CELE_ZC412.3 (Abnormal cell migration protein 18-like fibronectin type I domain-containing protein), Caenorhabditis elegans

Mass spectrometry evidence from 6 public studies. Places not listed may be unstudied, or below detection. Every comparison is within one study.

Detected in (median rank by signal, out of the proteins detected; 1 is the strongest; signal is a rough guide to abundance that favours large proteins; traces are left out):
  young adult  #1300 of 5400 (1 study)
  whole body  #1800 of 4900 (2 studies, 1200 to 2400)
  whole animal  #1400 of 2200 (3 studies, 390 to 2500)

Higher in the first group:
  day 5 vs day 1 of adulthood, wild type, in whole adult C. elegans worms: 2.9-fold (n=4)
  day 15 vs day 1 of adulthood, wild type, in whole adult C. elegans worms: 2.4-fold (n=4)
  daf-2(e1370) vs wild type, both at day 15 of adulthood, in whole adult C. elegans worms: 1.8-fold (n=4)